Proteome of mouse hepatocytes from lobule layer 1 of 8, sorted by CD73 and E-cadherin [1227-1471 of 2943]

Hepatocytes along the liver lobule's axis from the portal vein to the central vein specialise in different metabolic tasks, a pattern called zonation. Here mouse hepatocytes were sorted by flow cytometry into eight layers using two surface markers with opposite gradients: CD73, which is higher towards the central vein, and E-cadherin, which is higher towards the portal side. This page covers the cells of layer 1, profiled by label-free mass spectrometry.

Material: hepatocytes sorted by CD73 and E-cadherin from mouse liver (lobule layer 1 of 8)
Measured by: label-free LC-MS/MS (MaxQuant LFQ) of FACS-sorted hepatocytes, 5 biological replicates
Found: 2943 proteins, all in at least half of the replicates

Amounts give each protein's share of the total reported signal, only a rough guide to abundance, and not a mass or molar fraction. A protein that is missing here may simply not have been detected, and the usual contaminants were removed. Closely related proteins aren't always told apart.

Gck, Hexokinase-4  54 ppm
Fga, Fibrinogen alpha chain  54 ppm
Fabp5, Fatty acid-binding protein 5  54 ppm
Htatip2, Protein HTATIP2  54 ppm
Timm10, Mitochondrial import inner membrane translocase subunit Tim10  54 ppm
H2-Q10, H-2 class I histocompatibility antigen, Q10 alpha chain  54 ppm
Csde1, Cold shock domain-containing protein E1  54 ppm
Rer1, Protein RER1  54 ppm
Pafah2, Platelet-activating factor acetylhydrolase 2, cytoplasmic  54 ppm
Rad23b, UV excision repair protein RAD23 homolog B  54 ppm
Slc22a30, Solute carrier family 22, member 30  53 ppm
Zmpste24, CAAX prenyl protease 1 homolog  53 ppm
Pgd, 6-phosphogluconate dehydrogenase, decarboxylating  53 ppm
Sec62, Translocation protein SEC62  53 ppm
Sdf2l1, Stromal cell-derived factor 2-like protein 1  53 ppm
Nudt19, Acyl-coenzyme A diphosphatase NUDT19  53 ppm
Tm7sf2, Delta(14)-sterol reductase TM7SF2  53 ppm
Ptma, Prothymosin alpha  53 ppm
Cdk5rap3, CDK5 regulatory subunit-associated protein 3  53 ppm
Atl2, Atlastin-2  53 ppm
Mfn2, Mitofusin-2  53 ppm
Alcam, CD166 antigen  53 ppm
Emc8, ER membrane protein complex subunit 8  53 ppm
Eif3l, Eukaryotic translation initiation factor 3 subunit L  53 ppm
Txnl1, Thioredoxin-like protein 1  52 ppm
Aldoa, Fructose-bisphosphate aldolase A  52 ppm
Plin2, Perilipin-2  52 ppm
Tmed9, Transmembrane emp24 domain-containing protein 9  52 ppm
Scarb1, Scavenger receptor class B member 1  52 ppm
Sf3a1, Splicing factor 3A subunit 1  52 ppm
Asph, Aspartyl/asparaginyl beta-hydroxylase  52 ppm
Urod, Uroporphyrinogen decarboxylase  52 ppm
Dkc1, H/ACA ribonucleoprotein complex subunit DKC1  51 ppm
Ahsg, Alpha-2-HS-glycoprotein  51 ppm
Tra2b, Transformer-2 protein homolog beta  51 ppm
Atp5if1, ATPase inhibitor, mitochondrial  51 ppm
Tpr, Nucleoprotein TPR  51 ppm
Echdc1, Ethylmalonyl-CoA decarboxylase  51 ppm
Scrn2, Secernin-2  51 ppm
Mbl1, Mannose-binding protein A  51 ppm
Slc10a1, Hepatic sodium/bile acid cotransporter  51 ppm
Pex6, Peroxisomal ATPase PEX6  51 ppm
Hpgd, 15-hydroxyprostaglandin dehydrogenase [NAD(+)]  51 ppm
Txndc12, Thioredoxin domain-containing protein 12  51 ppm
Sts, Steryl-sulfatase  51 ppm
Npc2, NPC intracellular cholesterol transporter 2  50 ppm
Acot8, Acyl-coenzyme A thioesterase 8  50 ppm
Rps21, Small ribosomal subunit protein eS21  50 ppm
Trim23, E3 ubiquitin-protein ligase TRIM23  50 ppm
Arl8b, ADP-ribosylation factor-like protein 8B  50 ppm
Thnsl2, Threonine synthase-like 2  50 ppm
Flot1, Flotillin-1  50 ppm
Sars1, Serine--tRNA ligase, cytoplasmic  50 ppm
Snrpb/Snrpn, Small nuclear ribonucleoprotein-associated protein B  49 ppm
Timm8b, Mitochondrial import inner membrane translocase subunit Tim8 B  49 ppm
Nars1, Asparagine--tRNA ligase, cytoplasmic  49 ppm
Coq3, Ubiquinone biosynthesis O-methyltransferase, mitochondrial  49 ppm
Ola1, Obg-like ATPase 1  49 ppm
Ctsf, Cathepsin F  49 ppm
Asah1, Acid ceramidase  49 ppm
Gusb, Beta-glucuronidase  49 ppm
Agpat2, 1-acyl-sn-glycerol-3-phosphate acyltransferase beta  49 ppm
Mri1, Methylthioribose-1-phosphate isomerase  49 ppm
Emc2, ER membrane protein complex subunit 2  48 ppm
Gba1, Lysosomal acid glucosylceramidase  48 ppm
H2aj/Hist1h2ap/Hist1h2ao/…, Histone H2A.J  48 ppm
Tomm40, Mitochondrial import receptor subunit TOM40 homolog  48 ppm
Clpb, Mitochondrial disaggregase  48 ppm
Cald1, Caldesmon 1  48 ppm
Eftud2, 116 kDa U5 small nuclear ribonucleoprotein component  47 ppm
Srsf3, Serine/arginine-rich splicing factor 3  47 ppm
Eif4b, Eukaryotic translation initiation factor 4B  47 ppm
Mtrex, Exosome RNA helicase MTR4  47 ppm
Txn2, Thioredoxin, mitochondrial  47 ppm
Tuba1b, Tubulin alpha-1B chain  47 ppm
Eif5, Eukaryotic translation initiation factor 5  47 ppm
Bcl2l13, Bcl-2-like protein 13  47 ppm
Eif3e, Eukaryotic translation initiation factor 3 subunit E  46 ppm
Psmd14, 26S proteasome non-ATPase regulatory subunit 14  46 ppm
Lpgat1, Acyl-CoA:lysophosphatidylglycerol acyltransferase 1  46 ppm
Afg2a/Katnal2, ATPase family gene 2 protein homolog A  46 ppm
Scd1/Scd3/Scd2, Acyl-CoA desaturase 1  46 ppm
Myo6, Unconventional myosin-VI  46 ppm
Abhd6, Monoacylglycerol lipase ABHD6  46 ppm
Cmas, N-acylneuraminate cytidylyltransferase  46 ppm
Fgb, Fibrinogen beta chain  46 ppm
Sf3b3, Splicing factor 3B subunit 3  46 ppm
Prxl2a, Peroxiredoxin-like 2A  46 ppm
Sgpl1, Sphingosine-1-phosphate lyase 1  46 ppm
Acss3, Acyl-CoA synthetase short-chain family member 3, mitochondrial  45 ppm
Gamt, Guanidinoacetate N-methyltransferase  45 ppm
Acy1, Aminoacylase-1  45 ppm
Mrps22, Small ribosomal subunit protein mS22  45 ppm
Rpl39, Large ribosomal subunit protein eL39  45 ppm
S2bpcox16, Cytochrome c oxidase assembly protein COX16 homolog, mitochondrial  45 ppm
Tubb2a, Tubulin beta-2A chain  45 ppm
Ssb, Lupus La protein homolog  45 ppm
Zfand2b, AN1-type zinc finger protein 2B  45 ppm
Noc2l, Nucleolar complex protein 2 homolog  45 ppm
Fads1, Acyl-CoA (8-3)-desaturase  45 ppm
Nampt, Nicotinamide phosphoribosyltransferase  45 ppm
Eif4a2, Eukaryotic initiation factor 4A-II  45 ppm
Cfl2, Cofilin-2  45 ppm
Cyp7a1, Cytochrome P450 7A1  44 ppm
Pon2, Serum paraoxonase/arylesterase 2  44 ppm
Nags, N-acetylglutamate synthase, mitochondrial  44 ppm
Ddrgk1, DDRGK domain-containing protein 1  44 ppm
Inhca, Inhibitor of carbonic anhydrase  44 ppm
Dhrs7b, Dehydrogenase/reductase SDR family member 7B  44 ppm
Pex3, Peroxisomal biogenesis factor 3  44 ppm
Hpx, Hemopexin  44 ppm
Agpat3, 1-acyl-sn-glycerol-3-phosphate acyltransferase gamma  44 ppm
Ttc39c, Tetratricopeptide repeat protein 39C  44 ppm
Ftl1, Ferritin light chain 1  44 ppm
Rbbp4, Histone-binding protein RBBP4  44 ppm
Bcs1l, Mitochondrial chaperone BCS1  44 ppm
Clta, Clathrin light chain A  43 ppm
Gnai3, Guanine nucleotide-binding protein G(i) subunit alpha-3  43 ppm
Mars1, Methionine--tRNA ligase, cytoplasmic  43 ppm
Acp1, Low molecular weight phosphotyrosine protein phosphatase  43 ppm
Mmgt1, ER membrane protein complex subunit 5  43 ppm
Gspt1, Eukaryotic peptide chain release factor GTP-binding subunit ERF3A  43 ppm
Creld2, Protein disulfide isomerase Creld2  43 ppm
Erlin2, Erlin-2  43 ppm
Rnpep, Aminopeptidase B  43 ppm
Pex14, Peroxisomal membrane protein PEX14  43 ppm
Utrn, Utrophin  43 ppm
C2cd2, C2 domain-containing protein 2  43 ppm
Flad1, FAD synthase  42 ppm
Sult1b1, Sulfotransferase 1B1  42 ppm
Gnpnat1, Glucosamine 6-phosphate N-acetyltransferase  42 ppm
Mmab, Corrinoid adenosyltransferase MMAB  42 ppm
Coa7, Cytochrome c oxidase assembly factor 7  42 ppm
Kyat1, Kynurenine--oxoglutarate transaminase 1  42 ppm
Cyp2b10, Cytochrome P450  42 ppm
Itgb1, Integrin beta-1  42 ppm
Ambp, Protein AMBP  42 ppm
Npepps, Puromycin-sensitive aminopeptidase  41 ppm
Snrpg, Small nuclear ribonucleoprotein G  41 ppm
Mrpl15, Large ribosomal subunit protein uL15m  41 ppm
Gna11, Guanine nucleotide-binding protein subunit alpha-11  41 ppm
Tm9sf3, Transmembrane 9 superfamily member 3  41 ppm
Tspo, Translocator protein  40 ppm
Crat, Carnitine O-acetyltransferase  40 ppm
Srp54, Signal recognition particle subunit SRP54  40 ppm
Khsrp, Far upstream element-binding protein 2  40 ppm
Mmaa, Methylmalonic aciduria type A homolog, mitochondrial  40 ppm
Lamp1, Lysosome-associated membrane glycoprotein 1  40 ppm
Mgll, Monoglyceride lipase  40 ppm
Slc26a1, Sulfate anion transporter 1  40 ppm
Gm6793, Heterogeneous nuclear ribonucleoprotein A3  40 ppm
Psmd8, 26S proteasome non-ATPase regulatory subunit 8  39 ppm
Snrnp70, U1 small nuclear ribonucleoprotein 70 kDa  39 ppm
Dhfr, Dihydrofolate reductase  39 ppm
Myl12a, Myosin, light chain 12A, regulatory, non-sarcomeric  39 ppm
Thrap3, Thyroid hormone receptor-associated protein 3  39 ppm
Psmd4, 26S proteasome non-ATPase regulatory subunit 4  39 ppm
Prcp, Lysosomal Pro-X carboxypeptidase  39 ppm
Ggcx, Vitamin K-dependent gamma-carboxylase  39 ppm
Pex16, Peroxisomal membrane protein PEX16  39 ppm
Ptpmt1, Phosphatidylglycerophosphatase and protein-tyrosine phosphatase 1  39 ppm
Srsf2, Serine/arginine-rich splicing factor 2  39 ppm
Mrpl3, Large ribosomal subunit protein uL3m  39 ppm
Slc25a12, Electrogenic aspartate/glutamate antiporter SLC25A12, mitochondrial  39 ppm
Dnm1l, Dynamin-1-like protein  39 ppm
Sirt5, NAD-dependent protein deacylase sirtuin-5, mitochondrial  38 ppm
Ddx21, Nucleolar RNA helicase 2  38 ppm
Ddc, Aromatic-L-amino-acid decarboxylase  38 ppm
Sec24c, SEC24 homolog C, COPII coat complex component  38 ppm
Kgd4, Alpha-ketoglutarate dehydrogenase component 4  38 ppm
Kmt2d, Histone-lysine N-methyltransferase 2D  38 ppm
Pkp2, Plakophilin-2  38 ppm
Stt3b, Dolichyl-diphosphooligosaccharide--protein glycosyltransferase subunit STT3B  38 ppm
Mrps27, Small ribosomal subunit protein mS27  38 ppm
Snrpd3, Small nuclear ribonucleoprotein Sm D3  38 ppm
Aqp9, Aquaporin-9  38 ppm
Rab5c, Ras-related protein Rab-5C  38 ppm
Ppid, Peptidyl-prolyl cis-trans isomerase D  37 ppm
Actr1b, Beta-centractin  37 ppm
Gstm7, Glutathione S-transferase Mu 7  37 ppm
Anxa2, Annexin A2  37 ppm
Atp1b3, Sodium/potassium-transporting ATPase subunit beta-3  37 ppm
Eea1, Early endosome antigen 1  37 ppm
Spryd4, SPRY domain-containing protein 4  37 ppm
Coq7, NADPH-dependent 3-demethoxyubiquinone 3-hydroxylase, mitochondrial  37 ppm
Tsfm, Elongation factor Ts, mitochondrial  37 ppm
Plbd2, Putative phospholipase B-like 2  37 ppm
Cd82, CD82 antigen  37 ppm
Mrps30, Large ribosomal subunit protein mL65  36 ppm
Eif1, Eukaryotic translation initiation factor 1  36 ppm
Odr4, Protein odr-4 homolog  36 ppm
Otub1, Ubiquitin thioesterase OTUB1  36 ppm
Fkbp3, Peptidyl-prolyl cis-trans isomerase FKBP3  36 ppm
Tm9sf2, Transmembrane 9 superfamily member 2  36 ppm
Enpp1, Ectonucleotide pyrophosphatase/phosphodiesterase family member 1  36 ppm
Cope, Coatomer subunit epsilon  36 ppm
Slc37a4, Solute carrier family 37 (Glucose-6-phosphate transporter), member 4  36 ppm
Ubxn4, UBX domain-containing protein 4  35 ppm
Gda, Guanine deaminase  35 ppm
Pla2g12b, Group XIIB secretory phospholipase A2-like protein  35 ppm
Hdhd5, Haloacid dehalogenase-like hydrolase domain-containing 5  35 ppm
Pcbd2, Pterin-4-alpha-carbinolamine dehydratase 2  35 ppm
Ptcd3, Small ribosomal subunit protein mS39  35 ppm
Mug2, Murinoglobulin-2  35 ppm
Sec24d, SEC24 homolog D, COPII coat complex component  35 ppm
Mrps2, Small ribosomal subunit protein uS2m  35 ppm
Dlg1, Disks large homolog 1  35 ppm
Ipo7, Importin-7  34 ppm
Mcfd2, Multiple coagulation factor deficiency protein 2 homolog  34 ppm
Arf6, ADP-ribosylation factor 6  34 ppm
Tmem135, Transmembrane protein 135  34 ppm
Zbtb20, Zinc finger and BTB domain-containing protein 20  34 ppm
Hmbs, Porphobilinogen deaminase  34 ppm
Mup17, Major urinary protein 17  34 ppm
Arl1, ADP-ribosylation factor-like protein 1  34 ppm
Mcat, Malonyl-CoA-acyl carrier protein transacylase, mitochondrial  34 ppm
Mrpl10, Large ribosomal subunit protein uL10m  34 ppm
Gdi1, Rab GDP dissociation inhibitor alpha  34 ppm
Mrps6, Small ribosomal subunit protein bS6m  34 ppm
Tapbp, Tapasin  34 ppm
Strap, Serine-threonine kinase receptor-associated protein  34 ppm
Elovl2, Very long chain fatty acid elongase 2  34 ppm
Skp1, S-phase kinase-associated protein 1  34 ppm
Derl1, Derlin-1  34 ppm
Slc67a1, Solute carrier family 22 member 18  34 ppm
Aprt, Adenine phosphoribosyltransferase  34 ppm
Picalm, Phosphatidylinositol-binding clathrin assembly protein  34 ppm
Atp6v1b2, V-type proton ATPase subunit B, brain isoform  34 ppm
Lsr, Lipolysis-stimulated lipoprotein receptor  34 ppm
Q8VE95, UPF0598 protein C8orf82 homolog  34 ppm
Mrpl43, Large ribosomal subunit protein mL43  34 ppm
Ssr3, Translocon-associated protein subunit gamma  34 ppm
Vamp8, Vesicle-associated membrane protein 8  33 ppm
Mrps23, Small ribosomal subunit protein mS23  33 ppm
Tor1aip2, Torsin-1A-interacting protein 2  33 ppm
Hnrnpa0, Heterogeneous nuclear ribonucleoprotein A0  33 ppm
Pabpc4, Polyadenylate-binding protein  33 ppm
Ak4, Adenylate kinase 4, mitochondrial  33 ppm
Mrpl1, Large ribosomal subunit protein uL1m  33 ppm
Eefsec, Selenocysteine-specific elongation factor  33 ppm
Gng12, Guanine nucleotide-binding protein G(I)/G(S)/G(O) subunit gamma-12  33 ppm
M6pr, Cation-dependent mannose-6-phosphate receptor  33 ppm
Slc16a1, Monocarboxylate transporter 1  33 ppm
Tdo2, Tryptophan 2,3-dioxygenase  33 ppm
Scly, Selenocysteine lyase  33 ppm